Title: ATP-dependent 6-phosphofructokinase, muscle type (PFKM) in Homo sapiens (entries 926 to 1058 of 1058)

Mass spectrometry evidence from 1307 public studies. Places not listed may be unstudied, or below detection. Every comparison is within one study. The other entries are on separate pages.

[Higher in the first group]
formalin-fixed paraffin-embedded liver tissue from patients with hepatocellular carcinoma | lymphocyte-rich hepatocellular carcinoma vs adjacent normal tissue | 4.4-fold (n=13)
human LUHMES cells differentiated towards neurons in culture | day 15 of differentiation vs day 0, wild type | 2.6-fold (n=3)
human MDA-MB-435 cells | CPYPP (10 µM, 24 h) vs untreated | 2-fold (n=2)
human iPSC-derived patterned motor neurons | differentiation time point 10 vs time point 1 | 2-fold (n=2)
primary human myotubes differentiated in culture from skeletal muscle myoblasts in serum-free medium | IGF1 supplementation vs none, day 5 of differentiation | 1.6-fold (n=4)
primary human myotubes differentiated in culture from skeletal muscle myoblasts in serum-free medium | IGF1 supplementation vs none, day 7 of differentiation | 1.9-fold (n=4)
primary human myotubes differentiated in culture from skeletal muscle myoblasts in serum-free medium | IGF1 supplementation vs none, day 8 of differentiation | 2.2-fold (n=4)
primary human myotubes differentiated in culture from skeletal muscle myoblasts in serum-free medium | IGF1 supplementation vs none, day 9 of differentiation | 2.2-fold (n=4); this study has 2 more such comparisons
iPSC-derived neural stem cells from human donors | 3D neurosphere culture vs 2D monolayer culture | 1.4-fold (n=5)
3D neural stem cell spheroids derived from human SBAD2 iPSCs by neural induction vs human SBAD2 induced pluripotent stem cells | day 21 neural stem cells vs day 0 iPSCs | 2.2-fold (n=5)
human OCI-AML3 acute myeloid leukemia cells with doxycycline-induced sgRNA expression | ALAS1 sgRNA vs scrambled sgRNA, 6 days after doxycycline | 1.5-fold (n=4)
formalin-fixed paraffin-embedded pancreas tissue from people | acinar cell carcinoma vs normal | 3-fold (n=9)
formalin-fixed paraffin-embedded pancreas tissue from people | pancreatoblastoma vs normal | 3.4-fold (n=9)
formalin-fixed paraffin-embedded pancreas tissue from people | pancreatic ductal adenocarcinoma vs normal | 2.2-fold (n=9)
human RD embryonal rhabdomyosarcoma cells | STAU1 knockdown vs control | 1.6-fold (n=3)
human ReNcell neural stem cells differentiated into neurons | day 8 vs day 0 of neuronal induction, 2D culture | 1.6-fold (n=2)
human ReNcell neural stem cells differentiated into neurons | day 18 vs day 0 of neuronal induction, 2D culture | 1.8-fold (n=2)
human ReNcell neural stem cells differentiated into neurons | day 8 vs day 0 of neuronal induction, 3D culture | 1.5-fold (n=2)
human ReNcell neural stem cells differentiated into neurons | day 18 vs day 0 of neuronal induction, 3D culture | 1.7-fold (n=2)
human pluripotent stem cells differentiating into cerebral organoids | 4 days vs 0 min of differentiation | 1.4-fold (n=4)
human pluripotent stem cells differentiating into cerebral organoids | 8 days vs 0 min of differentiation | 1.4-fold (n=4)
in vitro stimulated primary human T cells | chronic vs acute stimulation at day 6 | 1.8-fold (n=3)
intact dorsal forebrain-enriched telencephalic organoids grown from human H9 embryonic stem cells | day 60 vs day 40 | 1.4-fold (n=3)
human TIG-3 diploid fibroblasts | c-Myc overexpression vs immortalized TS cells | 1.7-fold (n=4)
human naive pluripotent stem cells differentiated in 2D culture toward trophectoderm | 2% DMSO vs N2B27 medium without DMSO | 2.1-fold
tissue-engineered human veins | reconditioning with whole blood vs decellularized | 3-fold (n=15)

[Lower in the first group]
ascending colon biopsies from pediatric patients | ulcerative colitis affected area vs control | 2.7-fold (n=30)
chromatin fraction of human BLaER1 cells | 24 h after induction vs uninduced, both DMSO vehicle | 1.6-fold (n=3)
human bone marrow reticulocytes vs human circulating reticulocytes isolated from peripheral blood | bone marrow (immature) reticulocytes vs circulating reticulocytes | 1.5-fold (n=4)
human BT-549 breast cancer cells vs human MCF-10A breast epithelial cells | BT-549 triple-negative breast cancer cells vs non-tumorigenic MCF-10A cells | 3.3-fold (n=9)
formalin-fixed paraffin-embedded tissue from colorectal cancer patients | primary colorectal cancer tumour vs normal colon tissue | 1.8-fold (n=16)
human GSC456 glioblastoma stem cells | YRDC knockdown vs control knockdown, both in high threonine medium | 1.4-fold (n=4)
human HEK293 cells | MRPS27 knockout vs wild type | 2.6-fold (n=4)
human HEK293 cells | MRPS31 knockout vs wild type | 2.3-fold (n=4)
human HEK293T cells | chronic heat stress 39 °C for 1 day vs 37 °C, wild type | 1.7-fold (n=3)
human induced pluripotent stem cells undergoing hepatogenic differentiation | day 12 of HC3X differentiation vs day 0 undifferentiated | 2.2-fold (n=4)
human induced pluripotent stem cells undergoing hepatogenic differentiation | day 20 of HC3X differentiation vs day 0 undifferentiated | 2.5-fold (n=4)
human HFFF-TERT fibroblasts | MG132 (from 2 h after infection) vs no MG132, in vaccinia virus infection at 12 h | 1.3-fold (n=3)
infrarenal abdominal aorta tissue from human adults | aneurysm tissue without thrombus vs control aorta | 3.5-fold (n=5)
human Ff-I01 iPSCs differentiated into hepatocyte-like cells in 2D culture | day 4 of differentiation vs day 0 iPSCs | 2-fold (n=2)
human Ff-I01 iPSCs differentiated into hepatocyte-like cells in 2D culture | day 7 of differentiation vs day 0 iPSCs | 3.5-fold (n=3)
human Ff-I01 iPSCs differentiated into hepatocyte-like cells in 2D culture | day 9 of differentiation vs day 0 iPSCs | 1.9-fold (n=3)
human Ff-I01 iPSCs differentiated into hepatocyte-like cells in 2D culture | day 11 of differentiation vs day 0 iPSCs | 2-fold (n=3); this study has 3 more such comparisons
human jejunal enteroids derived from adult stem cells | basal-out suspension culture vs Matrigel culture, both in differentiation medium for 6 days | 1.9-fold (n=4)
human jejunal enteroids derived from adult stem cells | apical-out suspension culture vs Matrigel culture, both in differentiation medium for 6 days | 2.7-fold (n=4)
human K029A melanoma cells | chronic BRAF-inhibitor resistant vs parental, both DMSO-treated | 1.7-fold (n=3)
human MCF10A cells | TGF-β1 (10 days) vs untreated | 1.5-fold (n=2)
human MDA-MB-231 breast cancer cells vs human MCF-10A breast epithelial cells | MDA-MB-231 triple-negative breast cancer cells vs non-tumorigenic MCF-10A cells | 2.4-fold (n=9)
in vitro polarized macrophages derived from blood monocytes of healthy donors | M1 polarization (LPS + IFN-gamma) vs M2 polarization (IL-4 + IL-13) | 2.5-fold (n=3)
human PaTu-8902 pancreatic cancer cells | 5 uM brequinar (24 h) vs DMSO | 1.4-fold (n=3)
human PaTu-8902 pancreatic cancer cells | 500 nM brequinar (7 days) vs DMSO | 1.7-fold (n=3)
human PaTu-8902 pancreatic cancer cells | 5 uM brequinar (7 days) vs DMSO | 1.5-fold (n=3)
in vitro differentiated human SGBS adipocytes | rosiglitazone vs DMSO (8 days) | 1.7-fold (n=3)
in vitro differentiated human SGBS adipocytes | 10 µM TBBPS vs DMSO (8 days) | 1.5-fold (n=4)
human SH-SY5Y neuroblastoma cells | differentiated vs undifferentiated, wild type | 1.8-fold (n=3)

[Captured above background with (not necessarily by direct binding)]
anti-HA affinity purifications from human cells stably expressing HA-tagged constructs | C-terminally tagged ULK1 pull-down vs HA-miniTURBO-GFP | 7.9-fold (n=3)
anti-HA affinity purifications from human cells stably expressing HA-tagged constructs | N-terminally tagged ATG13 pull-down vs HA-miniTURBO-GFP | 26-fold (n=3)
anti-HA affinity purifications from human cells stably expressing HA-tagged constructs | C-terminally tagged ATG13 pull-down vs HA-miniTURBO-GFP | 11-fold (n=3)
anti-HA affinity purifications from human cells stably expressing HA-tagged constructs | N-terminally tagged ATG101 pull-down vs HA-miniTURBO-GFP | 5-fold (n=3)
streptavidin bead pull-downs from lysates of differentiated human KM571 muscle cells | 2'MOE phosphorothioate SSO pull-down vs beads alone | 3.6-fold (n=3)
streptavidin bead pull-downs from lysates of differentiated human KM571 muscle cells | tcDNA phosphorothioate SSO pull-down vs beads alone | 6.1-fold (n=3)
streptavidin bead pull-downs from lysates of differentiated human KM571 muscle cells | tcDNA TSB-C1 pull-down vs beads alone | 9.2-fold (n=3)
streptavidin bead pull-downs from lysates of differentiated human KM571 muscle cells | tcDNA TSB-T3 pull-down vs beads alone | 6.5-fold (n=3)
BioID streptavidin pull-downs of BirA*-GR from human Flp-In T-REx 293 cells vs streptavidin pull-downs of BirA* control from human Flp-In T-REx 293 cells | BirA*-GR pull-down vs BirA* alone, both vehicle-treated | 4.8-fold (n=2)
anti-Strep pull-downs from human HEK293 Flp-In T-REx cells inducibly expressing SH-tagged bait | SH-SZT2 pull-down (starved) vs SH-GFP pull-down | quantified only in SZT2 starved (n=6)
anti-FLAG pull-downs from human HEK293 cells stably expressing Gαq with doxycycline-inducible FLAG-RhoA | FLAG-RhoA induced with doxycycline vs no doxycycline | 2.5-fold (n=3)
APEX2 proximity-labelling streptavidin pull-downs from human HEK293 Flp-In T-REx cells | APEX2-ULK1 vs APEX2 alone, both with FIP200 siRNA | 2.8-fold (n=3)
anti-GFP pull-downs from human HEK293 cells transfected with GFP or GFP-Scribble | GFP-Scribble pull-down vs GFP alone | quantified only in GFP-Scribble (n=3)
GFP-Trap pull-downs from human HEK293 cells overexpressing EGFP-tagged constructs | EGFP-MAST1 truncation mast116 pull-down vs EGFP alone | 9-fold (n=3)
anti-HA immunoprecipitates from human HEK293 Flp-In T-REx FAM136A knockout cells grown on glucose | HA-CCDC127 pull-down vs mock, both in FAM136A knockout cells | quantified only in HA-CCDC127 (n=4)
anti-FLAG pull-downs from human HEK293 cells | wild-type PKA C alpha pull-down vs negative control | 6.3-fold (n=2)
anti-FLAG pull-downs from human HEK293 cells | PKA C alpha W197R pull-down vs negative control | 8.3-fold (n=2)
endogenous immunopurifications from human HEK293A cells | YAP1 antibody IP in parental cells vs YAP1 antibody IP in YAP1 knockout cells | 2.3-fold (n=3)
Strep affinity pull-downs from human HEK293T cells | TwinStrep-AMPK alpha1 pull-down vs vector control pull-down | 5.9-fold (n=3)
streptavidin pull-downs from human HEK293T cells transiently expressing BirA* fusion proteins | HDAC1-BirA* pull-down vs BirA*-NLS | 2.7-fold (n=3)
anti-FLAG pull-downs from human HEK293T cells | FLAG-GABARAPL1 pull-down vs control | quantified only in GABARAPL1 WT (n=2)
anti-GFP pull-downs from human HEK293T cells transiently expressing GFP-fusion proteins | GFP-TRIB2 pull-down vs GFP alone | quantified only in TRIB2 (n=3)
anti-GFP pull-downs from human HEK293T cells transiently expressing split-Venus fragments | FAM134C homodimer pull-down vs Venus fragments alone | 2.1-fold (n=3)
XO44 probe pull-downs from human HEK293T cells | XO44 probe pull-down vs no-probe control | quantified only in Probe only (n=2)
anti-HA pull-downs from human HEK293T cells | HA-NS1 (F103/M106, G184) pull-down vs untransfected control | 3.2-fold (n=4)
anti-EGFP pull-downs from human HEK293T cells | EGFP-SEPT6 with RID-CA pull-down vs empty vector control | 2.1-fold (n=3)
anti-FLAG pull-downs from human HEK293T cells expressing dCas9 and a CXCR4-targeting gRNA | MCP-HSF1-VIRF2 pull-down vs unfused MCP pull-down | quantified only in HSF1-VIRF2 (n=4)
anti-FLAG pull-downs from human HEK293T cells expressing dCas9 and a CXCR4-targeting gRNA | MCP-VIRF2-HSF1 pull-down vs unfused MCP pull-down | quantified only in VIRF2-HSF1 (n=4)
anti-FLAG pull-downs from human HEK293T cells expressing dCas9 and a CXCR4-targeting gRNA | MCP-MLLx3-HSF1 pull-down vs unfused MCP pull-down | quantified only in MLLx3-HSF1 (n=4)
anti-FLAG pull-downs from human HEK293T cells expressing dCas9 and a CXCR4-targeting gRNA | MCP-HSF1-BEL1 pull-down vs unfused MCP pull-down | quantified only in HSF1-BEL1 (n=4); this study has 3 more such comparisons
XO44 probe pull-downs from human MV4-11 cells | XO44 probe vs no probe | quantified only in Probe only (n=2)
anti-HA pull-downs from human SH-SY5Y cells stably expressing HA-FLAG-tagged proteins | HA-FLAG-CCNF pull-down vs HA-FLAG-TBC1D7 pull-down | 10-fold (n=3)
anti-HA pull-downs from human SK-N-BE2 neuroblastoma cells expressing HA-tagged proteins | HA-NPHP4 wild-type pull-down vs HA-GFP alone | 2.8-fold (n=4)
anti-HA pull-downs from human SK-N-BE2 neuroblastoma cells expressing HA-tagged proteins | HA-NPHP4 S862N pull-down vs HA-GFP alone | 2.7-fold (n=4)

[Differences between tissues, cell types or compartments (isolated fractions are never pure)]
guanidine-HCl extracts of thoracic aortic aneurysm tissue from patients | anion exchange early peak vs protein extract | 2.5-fold lower (n=3)
guanidine-HCl extracts of thoracic aortic aneurysm tissue from patients | anion exchange late peak vs early peak | 3.3-fold higher (n=3)
extracellular vesicles isolated by density gradient from postmortem brain tissue of individuals with Alzheimer's disease | density fraction 8 vs fraction 1 | 1.6-fold lower (n=5)
Homo sapiens CD4+ T cells | nucleus vs cytosol, resting cells | 4.9-fold lower (n=3)
Homo sapiens CD4+ T cells | membrane/organelle fraction vs cytosol, resting cells | 3.7-fold lower (n=3)
cortical brain tissue of healthy adult humans | isolated cerebral vessels vs bulk cortical tissue | 8.9-fold lower (n=4)
Homo sapiens cultured cells | nucleus vs cytoplasm in mock-infected cells | 18-fold lower (n=4)
Homo sapiens | cultured fibroblasts vs cultured keratinocytes | 2.1-fold higher (n=5)
conditioned medium of human DiFi colorectal cancer cells | supermeres vs extracellular vesicle pellet, 2D culture | quantified only in EV pellet 2D (n=3)
conditioned medium of human DiFi colorectal cancer cells | exomeres vs extracellular vesicle pellet, 3D culture | quantified only in EV pellet 3D (n=3)
conditioned medium of human DiFi colorectal cancer cells | supermeres vs extracellular vesicle pellet, 3D culture | quantified only in EV pellet 3D (n=3)
Homo sapiens | embryonic stem cells vs foreskin fibroblasts | 1.7-fold higher (n=3)
laser-capture microdissected formalin-fixed lung tissue from humans | epithelium overlying fibroblastic foci vs IPF alveoli | 1.6-fold lower (n=11)
laser-microdissected epithelial cells from human fallopian tube lesions and high-grade serous carcinoma | FOXJ1-positive vs FOXJ1-negative epithelium | 1.9-fold lower (n=25)
Homo sapiens | fibroblasts vs embryonic stem cells | 2.3-fold lower (n=3)
laser-capture microdissected formalin-fixed lung tissue from humans | fibroblastic foci vs IPF alveoli | 1.9-fold higher (n=12)
Homo sapiens foreskin fibroblasts | nuclear vs cytoplasmic fraction, mock-infected | 3.6-fold lower (n=3)
Homo sapiens | HepG2 cells vs PH5CH hepatocytes | 12-fold lower (n=3)
Homo sapiens iPSC-derived cortical neurons | neurites vs somata, wild-type ZNF804A | 2-fold higher (n=5)
Homo sapiens | KURAMOCHI vs OVSAHO cells | 3.1-fold lower (n=6)
Homo sapiens | KURAMOCHI vs NIHOVCAR3 cells | 3.2-fold lower (n=6)
Homo sapiens | KURAMOCHI vs CAOV3 cells | 2.1-fold lower (n=6)
sorted cells of the IDH1-mutant astrocytoma-derived line LGG275 after growth factor withdrawal | CD44-negative GLAST-negative oligodendrocyte-like cells vs CD44-positive GLAST-positive astrocyte-like cells | 1.8-fold lower (n=3)
Homo sapiens | MCF-7 vs HEK293 cells | 1.6-fold higher (n=3)
human neural stem cells | nucleus vs whole cell input | 3.6-fold lower (n=4)
human neural stem cells | nucleus vs cytosol | 4.4-fold lower (n=4)
Homo sapiens | hSYN1::dTomato+ neurons vs SOX2::EGFP+ progenitors at day 60 | 1.5-fold higher (n=3)
Homo sapiens | hSYN1::dTomato+ neurons vs SOX2::EGFP+ progenitors at day 120 | 1.4-fold higher (n=3)
Homo sapiens | islets vs exocrine tissue, non-pregnant | 3.8-fold higher (n=6)
Homo sapiens prefrontal cortex | large EVs vs small EVs, both from non-demented controls | 17-fold higher (n=3, technical repeats)
Homo sapiens | RKO cells vs iPSCs | 2.3-fold higher (n=3)
Homo sapiens skeletal muscle | type II vs type I fibers, before training | 2.1-fold higher (n=12)
Homo sapiens skeletal muscle | type II vs type I fibers, before training | 2.2-fold higher (n=12)
Homo sapiens skeletal muscle fibers | fast-twitch vs slow-twitch fibers, before training | 2.3-fold higher (n=5)
human SW620 colorectal cancer cells | small membrane-bound remnants vs cell lysate | 3-fold higher (n=3)
Homo sapiens | type 2 vs type 1 fibres, before training | 1.6-fold higher (n=4)

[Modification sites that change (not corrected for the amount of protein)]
K372 acetylation (P08237): human HAP1 cells | HDAC3 knockout with catalytically inactive HDAC3 vs wild type | 1.9-fold lower (n=3)
K564 acetylation (P08237): human HAP1 cells | HDAC3 knockout with catalytically inactive HDAC3 vs wild type | 2-fold lower (n=3)
K615 acetylation (P08237): human HAP1 cells | HDAC3 knockout with catalytically inactive HDAC3 vs wild type | 1.9-fold lower (n=3)
S248 and/or T250 and/or T252 phosphorylation (P08237): human RPE-1 retinal pigment epithelial cells | kinase-dead DYRK1A(K188R)-SFB vs wild-type DYRK1A-SFB overexpression | 1.5-fold lower (n=4)
S377 phosphorylation (P08237): left ventricle myocardium of adult humans | advanced heart failure vs non-failing control | 1.7-fold lower (n=8)
S667 phosphorylation (P08237): human BT-474 cells | 10% serum (10 min) vs untreated | 30-fold higher (n=4)
S775 phosphorylation (P08237): human NCI-H358 lung cancer cells | MRTX1257 (72 h) vs DMSO | 1.5-fold lower (n=4)
T402 phosphorylation (P08237): human DLD-1 cells | 10% serum (10 min) vs untreated | 11-fold lower (n=4)